Homo sapiens FKSG42 Rac GTPase-activating protein 1 [Q9BZ74]

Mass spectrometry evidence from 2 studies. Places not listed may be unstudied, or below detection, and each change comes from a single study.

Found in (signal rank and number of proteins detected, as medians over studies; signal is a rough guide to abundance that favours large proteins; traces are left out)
- KCNR cells [#1700 of 8700 (1 study)]
- MAST109 cells [#2300 of 8700 (1 study)]
- Mast97 cells [#2300 of 8700 (1 study)]
- SEM cells [#4500 of 8100 (1 study)]